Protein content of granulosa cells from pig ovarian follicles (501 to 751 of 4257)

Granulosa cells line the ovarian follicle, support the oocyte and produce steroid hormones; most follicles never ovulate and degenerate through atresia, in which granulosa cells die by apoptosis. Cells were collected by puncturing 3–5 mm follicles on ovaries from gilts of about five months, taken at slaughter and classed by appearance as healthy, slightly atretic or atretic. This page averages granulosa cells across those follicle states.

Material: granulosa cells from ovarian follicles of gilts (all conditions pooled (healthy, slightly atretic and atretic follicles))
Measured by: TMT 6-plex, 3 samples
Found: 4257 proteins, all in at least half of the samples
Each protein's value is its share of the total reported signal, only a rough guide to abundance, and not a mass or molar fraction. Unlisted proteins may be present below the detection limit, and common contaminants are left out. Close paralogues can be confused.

501. RBM26 – Uncharacterized protein [F1RP70]; 490 ppm
502. LOC100625850 – Histone H2A [F2Z5L5]; 490 ppm
503. DDOST – Dolichyl-diphosphooligosaccharide--protein glycosyltransferase 48 kDa subunit [Q29381]; 490 ppm
504. LOC100627777 – DnaJ heat shock protein family (Hsp40) member B1 [F1SCF5]; 490 ppm
505. PGAM1 – Phosphoglycerate mutase [F1S8Y5]; 490 ppm
506. PDHB – Uncharacterized protein [F1SGH5]; 490 ppm
507. TPT1 – Translationally-controlled tumor protein [P61288]; 490 ppm
508. TRIP12 – Uncharacterized protein [I3LK74]; 480 ppm
509. HTATSF1 – Uncharacterized protein [I3LC46]; 480 ppm
510. ACO1 – Aconitate hydratase [I3LJW4]; 480 ppm
511. EIF2S1 – Eukaryotic translation initiation factor 2 subunit 1 [F2Z5J8]; 480 ppm
512. ANP32A – Uncharacterized protein [F1SIV3]; 480 ppm
513. SLC25A5 – Uncharacterized protein [F2Z565]; 480 ppm
514. TPM4 – Tropomyosin alpha-4 chain [P67937]; 480 ppm
515. ELAVL1 – ELAV-like protein [D3K5N7]; 480 ppm
516. MOV10 – Uncharacterized protein [F1SBP9]; 480 ppm
517. ITGA6 – Uncharacterized protein [K7GT68]; 470 ppm
518. LOC100739739 – Fatty acid synthase [I3LCW1]; 470 ppm
519. GLYR1 – Uncharacterized protein [I3LMN3]; 470 ppm
520. CALU – Uncharacterized protein [F1SMN1]; 470 ppm
521. RPL11 – Large ribosomal subunit protein uL5 [Q29205]; 470 ppm
522. ETFB – Electron transfer flavoprotein subunit beta [Q6UAQ8]; 470 ppm
523. PPP2CA – Serine/threonine-protein phosphatase 2A catalytic subunit alpha isoform [P67776]; 470 ppm
524. PRPS1 – Uncharacterized protein [F2Z572]; 470 ppm
525. TRAP1 – Uncharacterized protein [F1RK45]; 470 ppm
526. ALDH9A1 – 4-trimethylaminobutyraldehyde dehydrogenase [F1S232]; 470 ppm
527. HNRNPAB – Heterogeneous nuclear ribonucleoprotein A/B [F1S420]; 470 ppm
528. PRPF31 – Uncharacterized protein [F1RNI3]; 470 ppm
529. AHSA1 – Uncharacterized protein [F1SE06]; 470 ppm
530. ANXA1 – Annexin A1 [P19619]; 460 ppm
531. AP2B1 – AP complex subunit beta [I3L6Y6]; 460 ppm
532. TOP2A – DNA topoisomerase 2-alpha [O46374]; 460 ppm
533. PNKP – Uncharacterized protein [F1RHU1]; 460 ppm
534. RPS12 – Small ribosomal subunit protein eS12 [P46405]; 460 ppm
535. PGD – 6-phosphogluconate dehydrogenase, decarboxylating [F1RIF8]; 460 ppm
536. CHD3 – Uncharacterized protein [F1ST12]; 460 ppm
537. STT3A – Uncharacterized protein [F1S775]; 460 ppm
538. AP3B1 – AP-3 complex subunit beta [F1S2G1]; 460 ppm
539. NIPBL – Uncharacterized protein [F1SN99]; 460 ppm
540. RECQL – Uncharacterized protein [F1SR01]; 460 ppm
541. PPP2R5D – Protein phosphatase 2, regulatory subunit B (B56), delta isoform [A5GFQ9]; 460 ppm
542. DSTN – Destrin [P60982]; 460 ppm
543. NUP155 – Uncharacterized protein [F1SN95]; 460 ppm
544. SRSF7 – Uncharacterized protein [F1S4R5]; 460 ppm
545. HMGB1 – High mobility group protein B1 [P12682]; 460 ppm
546. AKAP9 – Uncharacterized protein [I3LKZ5]; 450 ppm
547. GALNT2 – Polypeptide N-acetylgalactosaminyltransferase [F1RG44]; 450 ppm
548. MYEF2 – Uncharacterized protein [F1SN63]; 450 ppm
549. GEMIN5 – Uncharacterized protein [F1RQC8]; 450 ppm
550. RANBP1 – Uncharacterized protein [F1RHM8]; 450 ppm
551. PRKAR2A – cAMP-dependent protein kinase regulatory subunit type II alpha [C1PIG4]; 450 ppm
552. CDC5L – Uncharacterized protein [F1RQS5]; 450 ppm
553. C7 – Complement component C7 [Q9TUQ3]; 450 ppm
554. CUX1 – Uncharacterized protein [F1RKF9]; 450 ppm
555. EIF3D – Eukaryotic translation initiation factor 3 subunit D [F1SKJ5]; 450 ppm
556. F1SL63 – Uncharacterized protein; 450 ppm
557. SRP54 – Uncharacterized protein [F2Z5M9]; 440 ppm
558. LOC106510677 – Structural maintenance of chromosomes flexible hinge domain-containing protein 1 [I3LPX9]; 440 ppm
559. LOC100525876 – ATPase family AAA domain containing 3A [F1RJE4]; 440 ppm
560. LOC733637 – Myosin light chain 12A [F2Z5V6]; 440 ppm
561. RBMX – Uncharacterized protein [K7GRX3]; 440 ppm
562. RAB7A – Uncharacterized protein [F1SPG0]; 440 ppm
563. NUP98 – Uncharacterized protein [F1SUZ2]; 440 ppm
564. SEL1L – Protein sel-1 homolog 1 [F1SDZ8]; 440 ppm
565. OTUB1 – Ubiquitin thioesterase [C5H0C6]; 440 ppm
566. LOC100511796 – Pre-mRNA-splicing factor SPF27 [I6L631]; 440 ppm
567. PPP1CB – Serine/threonine-protein phosphatase PP1-beta catalytic subunit [P61292]; 440 ppm
568. ACADS – Short-chain specific acyl-CoA dehydrogenase, mitochondrial [P79273]; 440 ppm
569. NSF – Uncharacterized protein [F1RRS3]; 440 ppm
570. LOC100622246 – Uncharacterized protein [I3LM03]; 440 ppm
571. LOC100524144 – RNA helicase [I3LC00]; 440 ppm
572. LOC102165939 – Uncharacterized protein [I3LAA4]; 440 ppm
573. NXF1 – Uncharacterized protein [I3LNX4]; 440 ppm
574. FOXO1 – Forkhead box protein O1 [A4L7N3]; 430 ppm
575. STAT1 – Signal transducer and activator of transcription 1 [Q764M5]; 430 ppm
576. HEBP1 – Heme-binding protein 1 [Q5ISC6]; 430 ppm
577. ATP5F1 – Uncharacterized protein [F1SBN7]; 430 ppm
578. MAGOH – Uncharacterized protein [F1SQ44]; 430 ppm
579. BRD4 – Uncharacterized protein [I3L6E5]; 430 ppm
580. SNRNP40 – Uncharacterized protein [F1SVA6]; 430 ppm
581. RAN – GTP-binding nuclear protein Ran [F1RFQ7]; 430 ppm
582. TJP1 – Zona occludens protein 1 [I3L5H6]; 430 ppm
583. PCCB – Propionyl-CoA carboxylase beta chain, mitochondrial [P79384]; 430 ppm
584. VCAN – Uncharacterized protein [I3LFP3]; 430 ppm
585. GTF3C4 – Uncharacterized protein [F1S0S8]; 430 ppm
586. CYB5R3 – NADH-cytochrome b5 reductase 3 [P83686]; 430 ppm
587. H1-6 – Histone H1t [P06348]; 430 ppm
588. GNB2 – Uncharacterized protein [I3LSK5]; 430 ppm
589. LC8 – Dynein, light chain, LC8-type 1 [D9U8D1]; 430 ppm
590. COX5A – Uncharacterized protein [F1SJ34]; 430 ppm
591. SUN1 – Sad1 and UNC84 domain containing 1 [I3LQX0]; 430 ppm
592. IKBIP – Uncharacterized protein [F1SQT4]; 430 ppm
593. MOGS – Uncharacterized protein [K7N7E7]; 420 ppm
594. CDC2 – Cell division cycle 2 [C0SW08]; 420 ppm
595. MDH1 – Malate dehydrogenase, cytoplasmic [P11708]; 420 ppm
596. STOML2 – Uncharacterized protein [F1SIH5]; 420 ppm
597. ALDH4A1 – Uncharacterized protein [I3LNB4]; 420 ppm
598. OLA1 – Uncharacterized protein [F1S062]; 420 ppm
599. F1RGL8 – Uncharacterized protein; 420 ppm
600. CALM2 – Uncharacterized protein [F2Z5G3]; 420 ppm
601. YWHAQ – Uncharacterized protein [F1SA98]; 420 ppm
602. OPTN – Optineurin [Q7YS99]; 420 ppm
603. CS – Citrate synthase, mitochondrial [P00889]; 420 ppm
604. NSFL1C – Uncharacterized protein [F1S880]; 420 ppm
605. TBL2 – Uncharacterized protein [F1RJN4]; 420 ppm
606. AHCYL1 – Adenosylhomocysteinase [F1S610]; 420 ppm
607. Jup – Junction plakoglobin [Q8WNW3]; 420 ppm
608. GMPS – GMP synthase [glutamine-hydrolyzing] [I3LJ73]; 420 ppm
609. MARS1 – Methionine--tRNA ligase, cytoplasmic [I3LCC2]; 420 ppm
610. RBBP7 – Uncharacterized protein [I3LV46]; 420 ppm
611. MSH2 – Uncharacterized protein [F1SQH6]; 410 ppm
612. GART – Trifunctional purine biosynthetic protein adenosine-3 [I3LP37]; 410 ppm
613. RBM10 – Uncharacterized protein [F1RWX6]; 410 ppm
614. ERMP1 – Uncharacterized protein [F1SMM0]; 410 ppm
615. FOLH1 – Glutamate carboxypeptidase 2 [O77564]; 410 ppm
616. XRN2 – Uncharacterized protein [F1SAU5]; 410 ppm
617. OSBP – Oxysterol-binding protein [F1RMJ9]; 410 ppm
618. DKC1 – Uncharacterized protein [F1RZ24]; 410 ppm
619. UBTF – Uncharacterized protein [F1RQY4]; 410 ppm
620. SEC23A – Uncharacterized protein [F1SHL3]; 410 ppm
621. RARS1 – Arginine--tRNA ligase, cytoplasmic [F1RR89]; 410 ppm
622. SNX2 – Uncharacterized protein [I3LS12]; 410 ppm
623. PRPF6 – Uncharacterized protein [I3L7Q4]; 410 ppm
624. SRSF5 – Uncharacterized protein [F1S4B2]; 410 ppm
625. I3LM66 – Uncharacterized protein; 410 ppm
626. GOLGA2 – Uncharacterized protein [I3LSP4]; 410 ppm
627. SEC63 – Uncharacterized protein [F1RT28]; 410 ppm
628. MRE11A – Double-strand break repair protein [F1STJ9]; 400 ppm
629. NARS – Uncharacterized protein [F1S1X3]; 400 ppm
630. MAP1S – Uncharacterized protein [F1S939]; 400 ppm
631. ANXA4 – Annexin A4 [P08132]; 400 ppm
632. HSD17B10 – Uncharacterized protein [K7GP28]; 400 ppm
633. SART1 – Uncharacterized protein [F1RU31]; 400 ppm
634. RPL7A – Large ribosomal subunit protein eL8 [Q29375]; 400 ppm
635. DNM2 – Uncharacterized protein [F1S593]; 400 ppm
636. AHSG – Alpha-2-HS-glycoprotein [P29700]; 400 ppm
637. CNOT1 – Uncharacterized protein [I3LIC6]; 400 ppm
638. SNX3 – Uncharacterized protein [F1RT25]; 400 ppm
639. VCL – Vinculin [P26234]; 400 ppm
640. PHB2 – Uncharacterized protein [I3LQN4]; 400 ppm
641. pofut1 – Protein O-fucosyltransferase 1 [Q00P49]; 400 ppm
642. G3BP2 – Uncharacterized protein [I3LPH5]; 400 ppm
643. RPL30 – Uncharacterized protein [F2Z554]; 400 ppm
644. LOC100739807 – DnaJ homolog subfamily C member 9 [F1SU72]; 400 ppm
645. EIF3I – Eukaryotic translation initiation factor 3 subunit I [F1SV90]; 400 ppm
646. PDCD4 – Uncharacterized protein [F1S5L7]; 400 ppm
647. PDE4DIP – Phosphodiesterase 4D interacting protein [F1SB10]; 390 ppm
648. PRDX5 – Uncharacterized protein [F1RQP0]; 390 ppm
649. GATAD2B – Uncharacterized protein [F1RFW9]; 390 ppm
650. NDC1 – Uncharacterized protein [I3LGV4]; 390 ppm
651. NFIC/NFI – Nuclear factor 1 C-type [P21999]; 390 ppm
652. FLNC – Uncharacterized protein [F1SMN5]; 390 ppm
653. RAB11A – Ras-related protein Rab-11A [Q52NJ1]; 390 ppm
654. LOC100517710 – Ubiquitin associated protein 2 like [F1RGK9]; 390 ppm
655. SRP72 – Uncharacterized protein [F1RTV6]; 390 ppm
656. RAB6A – Uncharacterized protein [F1SUT0]; 390 ppm
657. ESYT2 – Uncharacterized protein [F1SHW1]; 390 ppm
658. LDHB – L-lactate dehydrogenase B chain [P00336]; 390 ppm
659. AFDN – Uncharacterized protein [F1SBY5]; 390 ppm
660. PPA1 – Uncharacterized protein [F1SUE3]; 390 ppm
661. LOC100623805 – Large ribosomal subunit protein uL23 [F2Z522]; 390 ppm
662. MAP1A – Uncharacterized protein [F1SI65]; 380 ppm
663. RPS9 – 40S ribosomal protein S9 [I3LEX0]; 380 ppm
664. LNPEP – Uncharacterized protein [F1RNT9]; 380 ppm
665. SCARB2 – Uncharacterized protein [F1RYT3]; 380 ppm
666. LGALS3 – Galectin [A3EX84]; 380 ppm
667. CCDC6 – Uncharacterized protein [F1RG04]; 380 ppm
668. TMA16 – Uncharacterized protein [F1RTW4]; 380 ppm
669. OGT – UDP-N-acetylglucosamine--peptide N-acetylglucosaminyltransferase 110 kDa subunit [Q27HV0]; 380 ppm
670. PRDX3 – Uncharacterized protein [F1S418]; 380 ppm
671. OXCT1 – Succinyl-CoA:3-ketoacid coenzyme A transferase 1, mitochondrial [Q29551]; 380 ppm
672. KDM3B – Uncharacterized protein [F1RH75]; 380 ppm
673. RAB14 – Ras-related protein Rab-14 [Q52NJ6]; 380 ppm
674. NAP1L1 – Uncharacterized protein [F1SGD7]; 380 ppm
675. SEC62 – Uncharacterized protein [I3LND2]; 380 ppm
676. NCAM1 – Uncharacterized protein [F1SM72]; 380 ppm
677. CAND2 – Uncharacterized protein [F1SQ89]; 380 ppm
678. zap – Zinc finger CCCH-type antiviral protein 1 isoform X1 [D4P3C2]; 380 ppm
679. PCYT1A – Uncharacterized protein [F1SQV8]; 380 ppm
680. SSR3 – Uncharacterized protein [I3LGD6]; 380 ppm
681. P01846 – Ig lambda chain C region; 380 ppm
682. CRAT – Uncharacterized protein [F1RR45]; 380 ppm
683. ACTR2 – Actin-related protein 2-like protein [B5APU3]; 380 ppm
684. PIP4K2A – Phosphatidylinositol 5-phosphate 4-kinase type-2 alpha [O13010]; 380 ppm
685. SRI – Uncharacterized protein [F1S340]; 380 ppm
686. ROCK2 – Rho-associated protein kinase 2 [M3TYT0]; 380 ppm
687. ASRGL1 – Uncharacterized protein [F1RPW8]; 380 ppm
688. KRT8 – Uncharacterized protein [F1SGG2]; 370 ppm
689. PFAS – Uncharacterized protein [I3L712]; 370 ppm
690. STUB1 – Uncharacterized protein [F1RG35]; 370 ppm
691. GLRX3 – Uncharacterized protein [F1SDJ8]; 370 ppm
692. SMU1 – Uncharacterized protein [F2Z5D8]; 370 ppm
693. I3LG67 – Uncharacterized protein; 370 ppm
694. F2 – Prothrombin [Q19AZ8]; 370 ppm
695. CYP19A3/CYP19A2/CYP19A1 – Aromatase 3 [P79304]; 370 ppm
696. RAB2A – RAB2A, member RAS onco family [F1RT87]; 370 ppm
697. EIF5A – Eukaryotic translation initiation factor 5A [F2Z5M3]; 370 ppm
698. GPI – Glucose-6-phosphate isomerase [P08059]; 370 ppm
699. CNN2 – Calponin-2 [Q08094]; 370 ppm
700. HBA – Hemoglobin subunit alpha [P01965]; 370 ppm
701. FBL – Uncharacterized protein [I3L5T3]; 370 ppm
702. PRMT1 – Uncharacterized protein [F1RHU6]; 370 ppm
703. KIAA0368 – Proteasome adapter and scaffold protein ECM29 [F1SNC6]; 370 ppm
704. NANS – Uncharacterized protein [F1SSG5]; 370 ppm
705. EWSR1 – Uncharacterized protein [F1RFI8]; 370 ppm
706. NUP54 – Uncharacterized protein [F1RYT5]; 370 ppm
707. PARK7 – Uncharacterized protein [F1RII4]; 370 ppm
708. GALK1 – Uncharacterized protein [F1RVY7]; 370 ppm
709. ARMC10 – Uncharacterized protein [F1SB68]; 370 ppm
710. SERBP1 – Uncharacterized protein [F1S827]; 370 ppm
711. NAP1L4 – Uncharacterized protein [F1RYA4]; 370 ppm
712. STAT5A – Signal transducer and activator of transcription 5A [Q9TUZ1]; 360 ppm
713. I3LM05 – Uncharacterized protein; 360 ppm
714. PABPN1 – Uncharacterized protein [F2Z5L8]; 360 ppm
715. CHMP4B – Uncharacterized protein [F1S4Z2]; 360 ppm
716. RBM5 – Uncharacterized protein [F1SPQ8]; 360 ppm
717. AIP – Uncharacterized protein [F1RUZ6]; 360 ppm
718. NAA15 – Uncharacterized protein [F1RRD3]; 360 ppm
719. FXR2 – Uncharacterized protein [F1ST39]; 360 ppm
720. MMUT – Methylmalonyl-CoA mutase, mitochondrial [Q8MI68]; 360 ppm
721. BUB3 – Uncharacterized protein [F2Z5F3]; 360 ppm
722. FLOT1 – Flotillin-1 [Q767L6]; 360 ppm
723. DNM1L – Uncharacterized protein [F1SGD1]; 360 ppm
724. IRF2BPL – Uncharacterized protein [F1S2N4]; 360 ppm
725. POGZ – Uncharacterized protein [F1ST03]; 360 ppm
726. I3LVG2 – Uncharacterized protein; 360 ppm
727. AK2 – Adenylate kinase 2, mitochondrial [I3LSI3]; 360 ppm
728. F1S7X0 – Nesprin-1 isoform 4 (Nesprin-1 alpha 2)-like; 360 ppm
729. LRRC59 – Uncharacterized protein [I3L995]; 350 ppm
730. ILF2 – Uncharacterized protein [K7GS49]; 350 ppm
731. GMPR2 – GMP reductase [F1SGN8]; 350 ppm
732. NCKAP1 – Uncharacterized protein [F1RYL3]; 350 ppm
733. POLB – Uncharacterized protein [F1SE21]; 350 ppm
734. HMGB2 – High mobility group protein B2 [P17741]; 350 ppm
735. RPL10 – Large ribosomal subunit protein uL16 [Q29195]; 350 ppm
736. YLPM1 – YLP motif-containing protein 1 [F1S2T2]; 350 ppm
737. PTGFRN – Uncharacterized protein [F1SAY0]; 350 ppm
738. TMPO – Uncharacterized protein [F1SQS2]; 350 ppm
739. STK24 – Uncharacterized protein [F1RP42]; 350 ppm
740. PLCB3 – Phosphoinositide phospholipase C [F1RQ08]; 350 ppm
741. EIF1AY – Uncharacterized protein [I3LAQ2]; 350 ppm
742. KRAS – Uncharacterized protein [I3LCQ9]; 350 ppm
743. LOC100522714 – Uncharacterized protein [I3L9F0]; 350 ppm
744. OAT – Uncharacterized protein [F1SDP3]; 350 ppm
745. COPG2 – Coatomer subunit gamma [F1SNE9]; 350 ppm
746. FKBP9 – Uncharacterized protein [I3LRT6]; 350 ppm
747. CCPG1 – Uncharacterized protein [F1RZE9]; 350 ppm
748. CDKN2AIP – Uncharacterized protein [F1RT10]; 350 ppm
749. BAG2 – Uncharacterized protein [F1RZV1]; 350 ppm
750. LOC100514839 – Uncharacterized protein [I3LMD6]; 350 ppm
751. TMSB4 – Thymosin beta-4 [Q95274]; 350 ppm